# Tsc22d1, TSC22 domain family protein 1, Rattus norvegicus [P62501]

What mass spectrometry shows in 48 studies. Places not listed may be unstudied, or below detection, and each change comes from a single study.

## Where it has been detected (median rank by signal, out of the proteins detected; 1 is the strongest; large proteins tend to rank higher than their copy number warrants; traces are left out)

medial prefrontal cortex; rank 1300 of 4500 (1 study)
spermatids; rank 1400 of 4200 (1 study)
visual cortex; rank 920 of 1900 (1 study)
cardiomyocytes; rank 1300 of 4000 (3 studies, 180 to 3700)
spermatocytes; rank 1400 of 4300 (1 study)
cortical neurons; rank 1500 of 4700 (1 study)
cardiac fibroblasts; rank 1200 of 2800 (1 study)
spinal cord; rank 1600 of 4900 (3 studies, 1000 to 3300)
frontal cortex; rank 1700 of 4800 (1 study)
hippocampus; rank 1600 of 4200 (8 studies, middle half 1200 to 1800)
lung; rank 1800 of 5100 (3 studies, 1100 to 2100)
brain; rank 1400 of 2800 (7 studies, 680 to 2000)
neurointermediate lobe of pituitary; rank 2300 of 7400 (2 studies, 2100 to 2400)
testis; rank 1500 of 3000 (4 studies, 840 to 1600)
cerebellar white matter; rank 2000 of 4900 (1 study)
cerebellum molecular layer; rank 2100 of 5100 (1 study)
submandibular gland; rank 2000 of 4700 (1 study)
neocortex; rank 1700 of 3300 (1 study)
PC12 cells; rank 2000 of 3700 (2 studies, 1600 to 2400)
bone marrow mesenchymal stromal cells; rank 2900 of 7300 (1 study)
heart; rank 2300 of 4400 (3 studies, 2300 to 4600)
kidney; rank 2200 of 4000 (4 studies, 1600 to 2700)
spleen; rank 1800 of 2600 (1 study)
liver; rank 2000 of 3100 (4 studies, 1400 to 2600)
glomerulus; rank 2900 of 6200 (1 study)
trigeminal ganglion; rank 2500 of 4800 (1 study)
atrial cardiomyocytes; rank 2500 of 4400 (1 study)
kidney tubules; rank 3400 of 5900 (1 study)
left ventricle; rank 3400 of 5400 (1 study)
right atrium; rank 3500 of 5700 (1 study)
left atrium; rank 3800 of 5600 (1 study)

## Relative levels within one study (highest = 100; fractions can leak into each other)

testis 100, lung 60, kidney 47, skeletal muscle 28

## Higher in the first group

ZSF1 obese HFpEF vs WKY control [liver of rats]: 2.5× (n=5)

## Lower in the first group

angiotumoroid (tumor cells plus microvascular fragments) vs tumor cell spheroid [angiotumoroids of primary rat breast tumor cells co-cultured with adipose-derived microvascular fragments in low-attachment culture vs spheroids of primary rat breast tumor cells grown in low-attachment culture]: 1.6× (n=4)
bile acid diet (1% w/w, 10 days) vs control diet [colonic epithelial cells isolated from male Wistar Munich rats]: 1.3× (n=5)

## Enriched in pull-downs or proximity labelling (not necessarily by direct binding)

Flag-TSC22D1 pull-down vs Flag vector control, both at 2 mM glucose [anti-FLAG pull-downs from rat INS-1E cells transfected with Flag-TSC22D1 or empty Flag vector vs anti-FLAG pull-downs from rat INS-1E cells transfected with empty Flag vector]: 8900× (n=3)
Flag-TSC22D1 pull-down vs Flag vector control, both at 20 mM glucose [anti-FLAG pull-downs from rat INS-1E cells transfected with Flag-TSC22D1 or empty Flag vector]: 7200× (n=3)

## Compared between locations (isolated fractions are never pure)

defect callus with scaffold vs contralateral bone, non-diabetic rats, 21 days [femoral bone tissue of rats]: 1.7× higher (n=4)
defect callus with scaffold vs contralateral bone, diabetic rats, 21 days [femoral bone tissue of rats]: 2.8× higher (n=4)
liver vs brain [Rattus norvegicus]: 4.8× lower (n=8, technical repeats)
right atrium vs right ventricle [heart tissue of rats]: 1.8× higher (n=3)
testis vs liver, both fresh frozen [Rattus norvegicus]: 2.6× higher (n=4)
testis vs kidney [Rattus norvegicus]: 2.2× higher (n=4)